Title: PE 19:1_18:2

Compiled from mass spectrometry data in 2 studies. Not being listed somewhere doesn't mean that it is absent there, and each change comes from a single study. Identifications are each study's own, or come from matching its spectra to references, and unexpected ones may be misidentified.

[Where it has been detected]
- adrenal gland (Mus musculus) — 1 study
- ear skin (Mus musculus) — 1 study
- liver (Mus musculus) — 1 study
- bone marrow-derived macrophages (Mus musculus) — 1 study

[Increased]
- Fads2 knockout vs wild type, in liver of 8-10 week old male C57BL/6J mice: 1.8-fold (n=3)